NUP50 Nucleoporin 50, Sus scrofa

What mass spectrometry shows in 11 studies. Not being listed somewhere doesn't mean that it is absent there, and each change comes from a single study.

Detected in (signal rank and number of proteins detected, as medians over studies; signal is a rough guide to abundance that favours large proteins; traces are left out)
- distal colon | no. 1100 of 3200 (1 study)
- proximal colon | no. 1400 of 3500 (1 study)
- endometrium | no. 1800 of 5100 (1 study)
- pancreatic ductal organoids | no. 2600 of 8300 (1 study)
- anterior pituitary cells | no. 2600 of 6400 (1 study)
- peripheral blood mononuclear cells | no. 1700 of 2800 (1 study)
- pancreas | no. 2800 of 6500 (2 studies, 2700 to 2800)
- granulosa cells | no. 2100 of 3700 (2 studies, 2000 to 2200)
- lung | no. 3300 of 6100 (1 study)
- liver | no. 3500 of 5600 (1 study)